Proteins of the filamentous green alga Oedogonium from a laboratory stock culture

Oedogonium is a filamentous freshwater green alga being considered for wastewater treatment. This sample is the laboratory stock culture from which seasonally acclimated cultures were later derived. The search database for this genus holds mainly chloroplast-genome-encoded proteins, so most nuclear-encoded proteins could not be identified.

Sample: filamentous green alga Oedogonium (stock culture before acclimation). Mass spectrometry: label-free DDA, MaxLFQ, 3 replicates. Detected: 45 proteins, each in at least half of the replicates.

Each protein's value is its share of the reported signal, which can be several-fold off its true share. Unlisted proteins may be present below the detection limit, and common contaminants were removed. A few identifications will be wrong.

symbol,accession,protein,share (%),found_in
psbB,B2X1W7,Photosystem II CP47 reaction center protein,19,3/3
psbA,A0A8E5I4U8,D1 reaction center protein of photosystem II,16,3/3
psaA,A0A8E5I4Z0,P700 apoprotein A1 of photosystem I,9.9,3/3
psaB,A0A8E5I557,P700 apoprotein A2 of photosystem I,8.4,3/3
psbD,A0A8E5I4T8,D2 reaction center protein of photosystem II,6.8,3/3
psbL,B2X1X7,Photosystem II reaction center protein L,6.7,3/3
atpA,A0A8E5MP45,CF1 alpha subunit of ATP synthase,5.1,3/3
psbC,B2X1W8,Photosystem II CP43 reaction center protein,5,3/3
psbE,A0A8E5MP56,Cytochrome b559 alpha subunit of photosystem II,4.8,3/3
atpB,A0A8E5I4Y9,CF1 beta subunit of ATP synthase,3.7,3/3
rbcL,A0A7G7LHU8,Ribulose bisphosphate carboxylase large chain,3.3,3/3
psbH,A0A8E5MPI0,10 kDa phosphoprotein of photosystem II,2.1,3/3
atpF,B2X1U6,"ATP synthase subunit b, chloroplastic",2,3/3
psbO,A9CM95,33kDa oxygen evolving protein of photosystem II,1.6,3/3
atpE,A0A8E5I4Y2,CF1 epsilon subunit of ATP synthase,1,3/3
petB,A0A8E5I4W4,Apocytochrome b6 of cytochrome b6/f complex,0.86,3/3
petD,A0A8E5MP93,Subunit IV of cytochrome b6/f complex,0.74,3/3
psbF,A0A8E5I4S2,Cytochrome b559 beta subunit of photosystem II,0.47,3/3
tufA,A0A8E5I4Z7,Translational elongation factor Tu,0.45,3/3
psaC,A0A8E5I4V7,Subunit VII of photosystem I,0.44,3/3
chlB,A0A8E5MPB1,ChlB subunit of protochlorophyllide reductase,0.38,3/3
rps4,A0A8E5I4V4,Ribosomal protein S4,0.23,3/3
clpP,A0A8E5MP95,Proteolytic subunit 2 of clp protease,0.21,3/3
rps18,A0A8E5I503,Ribosomal protein S18,0.2,3/3
cemA,A0A8E5I4U9,Chloroplast envelope membrane protein,0.11,3/3
atpH,B2X1U7,"ATP synthase subunit c, chloroplastic",0.11,3/3
rpl23,A0A8E5I4S9,Ribosomal protein L23,0.097,3/3
rpl2,A0A8E5MPM3,Ribosomal protein L2,0.081,3/3
rps19,B3V4Q2,Small ribosomal subunit protein uS19c,0.077,3/3
rps3,B2X1Z6,"30S ribosomal protein S3, chloroplastic",0.06,3/3
psbM,A0A8E5I4T2,M protein of photosystem II,0.059,3/3
rps7,A0A8E5I4U7,Ribosomal protein S7,0.05,3/3
rps2,B2X1Z5,"30S ribosomal protein S2, chloroplastic",0.048,3/3
atpI,B2X1U8,"ATP synthase subunit a, chloroplastic",0.042,3/3
ycf1,A0A8E5MPB2,Hypothetical chloroplast RF1,0.032,3/3
rpl20,B2X1Y7,Large ribosomal subunit protein bL20c,0.031,3/3
rpl16,B2X1Y6,Large ribosomal subunit protein uL16c,0.03,3/3
chlN,A0A8E5I527,Light-independent protochlorophyllide reductase subunit N,0.029,3/3
rps8,A0A8E5I4V1,Ribosomal protein S8,0.026,3/3
rps9,A0A8E5MPB3,Ribosomal protein S9,0.025,3/3
rpl5,B2X1Y4,Large ribosomal subunit protein uL5c,0.021,3/3
rps11,B3V4S7,Small ribosomal subunit protein uS11c,0.019,3/3
ycf4,A0A8E5MP88,Hypothetical chloroplast RF4,0.019,3/3
rpl14,B2X1Y5,Large ribosomal subunit protein uL14c,0.015,2/3
PHOT,A0A059UB72,Phototropin,0.015,2/3

Photosystem II core subunits (CP47, D1, D2, CP43), the photosystem I P700 apoproteins and the ATP synthase CF1 alpha and beta subunits lead the list, as expected for thylakoid-rich algal cells. Almost every entry is encoded in the chloroplast genome, so the list reflects the plastid-encoded proteins that could be identified rather than the whole cellular proteome.